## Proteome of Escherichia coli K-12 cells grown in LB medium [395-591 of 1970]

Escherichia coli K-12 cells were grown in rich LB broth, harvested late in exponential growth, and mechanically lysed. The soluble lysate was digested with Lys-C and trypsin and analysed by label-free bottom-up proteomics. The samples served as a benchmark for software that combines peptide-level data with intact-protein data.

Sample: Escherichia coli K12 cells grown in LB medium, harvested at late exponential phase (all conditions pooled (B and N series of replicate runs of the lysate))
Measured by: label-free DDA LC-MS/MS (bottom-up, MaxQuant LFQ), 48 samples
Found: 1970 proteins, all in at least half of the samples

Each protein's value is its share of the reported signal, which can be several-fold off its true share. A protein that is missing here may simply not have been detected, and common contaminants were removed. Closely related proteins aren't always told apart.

Methionine aminopeptidase (map) [P0AE18]: 420 ppm; Uncharacterized protein YibT (yibT) [Q2M7R5]: 420 ppm; Cytidine deaminase (cdd) [P0ABF6]: 420 ppm; Outer membrane protein Slp (slp) [P37194]: 410 ppm; Xaa-Pro aminopeptidase (pepP) [P15034]: 410 ppm; Glutaredoxin 4 (grxD) [P0AC69]: 410 ppm; Leucine-responsive regulatory protein (lrp) [P0ACJ0]: 410 ppm; Phosphoserine aminotransferase (serC) [P23721]: 410 ppm; UTP--glucose-1-phosphate uridylyltransferase (galF) [P0AAB6]: 410 ppm; 2',3'-cyclic-nucleotide 2'-phosphodiesterase/3'-nucleotidase (cpdB) [P08331]: 410 ppm; Selenide, water dikinase (selD) [P16456]: 410 ppm; Metalloprotease PmbA (pmbA) [P0AFK0]: 410 ppm, found in 47 of 48; DNA topoisomerase 1 (topA) [P06612]: 410 ppm; Pantothenate synthetase (panC) [P31663]: 410 ppm; DNA gyrase subunit B (gyrB) [P0AES6]: 400 ppm, found in 46 of 48; Fumarate reductase iron-sulfur subunit (frdB) [P0AC47]: 400 ppm; Protein YihD (yihD) [P0ADP9]: 400 ppm; Soluble pyridine nucleotide transhydrogenase (sthA) [P27306]: 400 ppm; Protein/nucleic acid deglycase 2 (yhbO) [P45470]: 400 ppm; Cell shape-determining protein MreB (mreB) [P0A9X4]: 390 ppm.
Glucosamine-6-phosphate deaminase (nagB) [P0A759]: 390 ppm; Quinone reductase (chrR) [P0AGE6]: 390 ppm; 3-hydroxy-5-phosphonooxypentane-2,4-dione thiolase (lsrF) [P76143]: 390 ppm; Dye-decolorizing peroxidase YfeX (yfeX) [P76536]: 390 ppm; Isoaspartyl dipeptidase (iadA) [P39377]: 390 ppm; L-threonine 3-dehydrogenase (tdh) [P07913]: 390 ppm, found in 45 of 48; Lysine/arginine/ornithine-binding periplasmic protein (argT) [P09551]: 390 ppm; 4-hydroxy-3-methylbut-2-en-1-yl diphosphate synthase (flavodoxin) (ispG) [P62620]: 390 ppm; Oxygen-insensitive NAD(P)H nitroreductase (nfsB) [P38489]: 390 ppm; NAD-dependent malic enzyme (maeA) [P26616]: 380 ppm; Adenosine deaminase (add) [P22333]: 380 ppm; Fe/S biogenesis protein NfuA (nfuA) [P63020]: 380 ppm; 5'-methylthioadenosine/S-adenosylhomocysteine nucleosidase (mtnN) [P0AF12]: 380 ppm; FKBP-type 22 kDa peptidyl-prolyl cis-trans isomerase (fklB) [P0A9L3]: 380 ppm; Phytase AppA (appA) [P07102]: 380 ppm; UPF0502 protein YceH (yceH) [P29217]: 370 ppm; Probable pyruvate-flavodoxin oxidoreductase (ydbK) [P52647]: 370 ppm; UPF0381 protein YiiS (yiiS) [P32162]: 370 ppm; Ferric uptake regulation protein (fur) [P0A9A9]: 370 ppm; ATP synthase gamma chain (atpG) [P0ABA6]: 370 ppm.
RNA polymerase-associated protein RapA (rapA) [P60240]: 370 ppm, found in 47 of 48; Putative NAD(P)H nitroreductase YdjA (ydjA) [P0ACY1]: 370 ppm; Biosynthetic arginine decarboxylase (speA) [P21170]: 360 ppm, found in 44 of 48; Protein UshA (ushA) [P07024]: 360 ppm; Spermidine/putrescine-binding periplasmic protein (potD) [P0AFK9]: 360 ppm; Galactofuranose-binding protein YtfQ (ytfQ) [P39325]: 360 ppm; ATP-dependent Clp protease ATP-binding subunit ClpX (clpX) [P0A6H1]: 360 ppm; Protein RecA (recA) [P0A7G6]: 360 ppm; Thioredoxin reductase (trxB) [P0A9P4]: 360 ppm; Large ribosomal subunit protein bL32 (rpmF) [P0A7N4]: 360 ppm; Regulator of ribonuclease activity B (rraB) [P0AF90]: 350 ppm; Sulfite reductase [NADPH] flavoprotein alpha-component (cysJ) [P38038]: 350 ppm, found in 47 of 48; 3-methyl-2-oxobutanoate hydroxymethyltransferase (panB) [P31057]: 350 ppm; 33 kDa chaperonin (hslO) [P0A6Y5]: 350 ppm; Glutathione reductase (gor) [P06715]: 350 ppm; Uncharacterized protein YebV (yebV) [P64503]: 340 ppm; Uncharacterized protein YccU (yccU) [P75874]: 340 ppm; DNA-binding dual transcriptional regulator OmpR (ompR) [P0AA16]: 340 ppm; Arginine--tRNA ligase (argS) [P11875]: 340 ppm, found in 47 of 48; Probable acrylyl-CoA reductase AcuI (acuI) [P26646]: 340 ppm.
Ribosome-binding ATPase YchF (ychF) [P0ABU2]: 340 ppm; ATP synthase subunit delta (atpH) [P0ABA4]: 330 ppm; UPF0227 protein YcfP (ycfP) [P0A8E1]: 330 ppm; 7-methyl-GTP pyrophosphatase (yceF) [P0A729]: 330 ppm; Glucokinase (glk) [P0A6V8]: 320 ppm; 2-hydroxy-3-oxopropionate reductase (garR) [P0ABQ2]: 320 ppm; Glucose-1-phosphate adenylyltransferase (glgC) [P0A6V1]: 320 ppm, found in 45 of 48; NADH-quinone oxidoreductase subunit F (nuoF) [P31979]: 320 ppm; Protein YdgA (ydgA) [P77804]: 320 ppm; Hypoxanthine phosphoribosyltransferase (hpt) [P0A9M2]: 320 ppm; Dipeptidyl carboxypeptidase (dcp) [P24171]: 320 ppm, found in 43 of 48; NAD-dependent dihydropyrimidine dehydrogenase subunit PreA (preA) [P25889]: 320 ppm; Mannosyl-3-phosphoglycerate phosphatase (yedP) [P76329]: 310 ppm, found in 46 of 48; Iron-sulfur cluster carrier protein (mrp) [P0AF08]: 310 ppm; Pyrimidine/purine nucleotide 5'-monophosphate nucleosidase (ppnN) [P0ADR8]: 310 ppm, found in 46 of 48; 3-hydroxyacyl-[acyl-carrier-protein] dehydratase FabZ (fabZ) [P0A6Q6]: 310 ppm; 3'(2'),5'-bisphosphate nucleotidase CysQ (cysQ) [P22255]: 310 ppm; Galactitol 1-phosphate 5-dehydrogenase (gatD) [P0A9S3]: 310 ppm; Mannonate dehydratase (uxuA) [P24215]: 310 ppm, found in 46 of 48; Aldose 1-epimerase (galM) [P0A9C3]: 310 ppm.
Translation initiation factor IF-1 (infA) [P69222]: 310 ppm; Probable transcriptional regulatory protein YebC (yebC) [P0A8A0]: 300 ppm, found in 46 of 48; Osmotically-inducible putative lipoprotein OsmE (osmE) [P0ADB1]: 300 ppm; Fumarate hydratase class I, anaerobic (fumB) [P14407]: 300 ppm; Peptide methionine sulfoxide reductase MsrB (msrB) [P0A746]: 300 ppm; Respiratory nitrate reductase 1 alpha chain (narG) [P09152]: 290 ppm, found in 47 of 48; Riboflavin synthase (ribC) [P0AFU8]: 290 ppm; NADPH-dependent curcumin reductase (curA) [P76113]: 290 ppm; Erythronate-4-phosphate dehydrogenase (pdxB) [P05459]: 290 ppm, found in 47 of 48; Adenylosuccinate lyase (purB) [P0AB89]: 290 ppm; Disulfide-bond oxidoreductase YghU (yghU) [Q46845]: 290 ppm; Protein YjdM (yjdM) [P0AFJ1]: 290 ppm; Nucleoid-associated protein YbaB (ybaB) [P0A8B5]: 290 ppm; UDP-galactopyranose mutase (glf) [P37747]: 290 ppm, found in 47 of 48; Regulator of ribonuclease activity A (rraA) [P0A8R0]: 290 ppm, found in 47 of 48; Pyrroline-5-carboxylate reductase (proC) [P0A9L8]: 290 ppm; Bifunctional protein HldE (hldE) [P76658]: 290 ppm; Uncharacterized sulfatase YdeN (ydeN) [P77318]: 290 ppm; Periplasmic chaperone Spy (spy) [P77754]: 290 ppm; Acetyl-coenzyme A synthetase (acs) [P27550]: 290 ppm, found in 45 of 48.
Agmatinase (speB) [P60651]: 290 ppm; Gamma-glutamyl phosphate reductase (proA) [P07004]: 290 ppm, found in 47 of 48; Thiol:disulfide interchange protein DsbC (dsbC) [P0AEG6]: 290 ppm; Chemotaxis protein CheY (cheY) [P0AE67]: 290 ppm; dTDP-glucose 4,6-dehydratase 1 (rfbB) [P37759]: 280 ppm, found in 46 of 48; Protein YeeZ (yeeZ) [P0AD12]: 280 ppm; UDP-glucose 4-epimerase (galE) [P09147]: 280 ppm; UPF0149 protein YgfB (ygfB) [P0A8C4]: 280 ppm; 5-methyltetrahydropteroyltriglutamate--homocysteine methyltransferase (metE) [P25665]: 280 ppm, found in 45 of 48; 30S ribosome-binding factor (rbfA) [P0A7G2]: 280 ppm; ATP synthase epsilon chain (atpC) [P0A6E6]: 280 ppm; Glycine cleavage system H protein (gcvH) [P0A6T9]: 270 ppm, found in 47 of 48; Aldehyde reductase Ahr (ahr) [P27250]: 270 ppm; N-acetylglucosamine-6-phosphate deacetylase (nagA) [P0AF18]: 270 ppm; DNA-binding protein StpA (stpA) [P0ACG1]: 270 ppm; Succinate dehydrogenase iron-sulfur subunit (sdhB) [P07014]: 270 ppm; Lactaldehyde reductase (fucO) [P0A9S1]: 270 ppm, found in 46 of 48; ATP-dependent RNA helicase SrmB (srmB) [P21507]: 270 ppm, found in 43 of 48; Dual-action ribosomal maturation protein DarP (darP) [P0A8X0]: 270 ppm; 2Fe-2S ferredoxin (fdx) [P0A9R4]: 270 ppm.
Met repressor (metJ) [P0A8U6]: 270 ppm; Glutathione synthetase (gshB) [P04425]: 270 ppm; Glutamate-1-semialdehyde 2,1-aminomutase (hemL) [P23893]: 270 ppm, found in 47 of 48; Single-stranded DNA-binding protein (ssb) [P0AGE0]: 270 ppm; Probable L,D-transpeptidase YbiS (ybiS) [P0AAX8]: 270 ppm; Histidine-binding periplasmic protein (hisJ) [P0AEU0]: 260 ppm; Glycine betaine-binding protein YehZ (yehZ) [P33362]: 260 ppm; Oxidoreductase YdhF (ydhF) [P76187]: 260 ppm, found in 47 of 48; Periplasmic pH-dependent serine endoprotease DegQ (degQ) [P39099]: 260 ppm; RNA chaperone ProQ (proQ) [P45577]: 260 ppm; Oxidoreductase UcpA (ucpA) [P37440]: 260 ppm; Glycerol-3-phosphate dehydrogenase [NAD(P)+] (gpsA) [P0A6S7]: 260 ppm; Molybdate-binding protein ModA (modA) [P37329]: 260 ppm; Glyoxylate/hydroxypyruvate reductase B (ghrB) [P37666]: 260 ppm; Glycine betaine/proline betaine-binding periplasmic protein (proX) [P0AFM2]: 260 ppm; Peptidase E (pepE) [P0A7C6]: 250 ppm; 6-phospho-beta-glucosidase BglA (bglA) [Q46829]: 250 ppm, found in 46 of 48; Sorbitol-6-phosphate 2-dehydrogenase (srlD) [P05707]: 250 ppm; HTH-type transcriptional regulator GntR (gntR) [P0ACP5]: 250 ppm, found in 46 of 48; D-alanine--D-alanine ligase A (ddlA) [P0A6J8]: 250 ppm.
Ubiquinone biosynthesis accessory factor UbiK (ubiK) [Q46868]: 250 ppm; DNA-binding transcriptional regulator BolA (bolA) [P0ABE2]: 250 ppm; Uncharacterized protein YecA (yecA) [P0AD05]: 240 ppm; Bifunctional protein GlmU (glmU) [P0ACC7]: 240 ppm; Uncharacterized protein YodD (yodD) [P64519]: 240 ppm; Lactoylglutathione lyase (gloA) [P0AC81]: 240 ppm; Exoribonuclease 2 (rnb) [P30850]: 240 ppm, found in 44 of 48; Nitrate/nitrite response regulator protein NarL (narL) [P0AF28]: 240 ppm; D-amino acid dehydrogenase (dadA) [P0A6J5]: 240 ppm, found in 46 of 48; UPF0434 protein YcaR (ycaR) [P0AAZ7]: 240 ppm; Pyruvate formate-lyase 1-activating enzyme (pflA) [P0A9N4]: 240 ppm, found in 43 of 48; Methylglyoxal synthase (mgsA) [P0A731]: 240 ppm; NADH-quinone oxidoreductase subunit C/D (nuoC) [P33599]: 230 ppm, found in 47 of 48; Uncharacterized protein YciO (yciO) [P0AFR4]: 230 ppm; Glutamate/gamma-aminobutyrate antiporter (gadC) [P63235]: 230 ppm; Glucose-1-phosphate thymidylyltransferase 1 (rfbA) [P37744]: 230 ppm; Uncharacterized protein YdcH (ydcH) [P0ACW6]: 230 ppm; Bifunctional protein PutA (putA) [P09546]: 230 ppm, found in 46 of 48; Uncharacterized protein YdeI (ydeI) [P31130]: 230 ppm; Transcriptional regulatory protein RcsB (rcsB) [P0DMC7]: 230 ppm.
Ribonucleoside-diphosphate reductase 1 subunit alpha (nrdA) [P00452]: 230 ppm, found in 47 of 48; Class B acid phosphatase (aphA) [P0AE22]: 230 ppm; Protein YchN (ychN) [P0AB52]: 230 ppm; RNA-binding protein YhbY (yhbY) [P0AGK4]: 230 ppm; RutC family protein YoaB (yoaB) [P0AEB7]: 230 ppm; Galactokinase (galK) [P0A6T3]: 230 ppm, found in 47 of 48; ATP-dependent protease subunit HslV (hslV) [P0A7B8]: 230 ppm; Hydrogenase-2 large chain (hybC) [P0ACE0]: 220 ppm; Uncharacterized N-acetyltransferase YhbS (yhbS) [P63417]: 220 ppm; Protein HemY (hemY) [P0ACB7]: 220 ppm, found in 44 of 48; Nus factor SuhB (suhB) [P0ADG4]: 220 ppm; Phosphate starvation-inducible protein PsiF (psiF) [P0AFM4]: 220 ppm; Protein YciF (yciF) [P21362]: 220 ppm; Delta-aminolevulinic acid dehydratase (hemB) [P0ACB2]: 220 ppm, found in 45 of 48; Ribulose-phosphate 3-epimerase (rpe) [P0AG07]: 220 ppm; Cell division coordinator CpoB (cpoB) [P45955]: 220 ppm; Signal recognition particle protein (ffh) [P0AGD7]: 220 ppm; ECF RNA polymerase sigma-E factor (rpoE) [P0AGB6]: 220 ppm; Thiosulfate sulfurtransferase YnjE (ynjE) [P78067]: 220 ppm; UPF0250 protein YbeD (ybeD) [P0A8J4]: 220 ppm.
Oxygen-insensitive NADPH nitroreductase (nfsA) [P17117]: 220 ppm; Adenine phosphoribosyltransferase (apt) [P69503]: 220 ppm; Peptide chain release factor RF3 (prfC) [P0A7I4]: 220 ppm, found in 43 of 48; NADH-quinone oxidoreductase subunit E (nuoE) [P0AFD1]: 210 ppm; Autoinducer 2-binding protein LsrB (lsrB) [P76142]: 210 ppm; Trehalose-6-phosphate synthase (otsA) [P31677]: 210 ppm; Cold shock-like protein CspB (cspB) [P36995]: 210 ppm; Signal recognition particle receptor FtsY (ftsY) [P10121]: 210 ppm, found in 47 of 48; G/U mismatch-specific DNA glycosylase (mug) [P0A9H1]: 210 ppm; Probable L,D-transpeptidase ErfK/SrfK (erfK) [P39176]: 210 ppm; Type II NADH:quinone oxidoreductase (ndh) [P00393]: 210 ppm; Quinone-dependent D-lactate dehydrogenase (dld) [P06149]: 210 ppm, found in 43 of 48; Probable quinol monooxygenase YgiN (ygiN) [P0ADU2]: 210 ppm; Trehalose-6-phosphate hydrolase (treC) [P28904]: 210 ppm, found in 42 of 48; Pyrimidine-specific ribonucleoside hydrolase RihA (rihA) [P41409]: 210 ppm, found in 47 of 48; UvrABC system protein A (uvrA) [P0A698]: 210 ppm; Respiratory nitrate reductase 1 beta chain (narH) [P11349]: 210 ppm.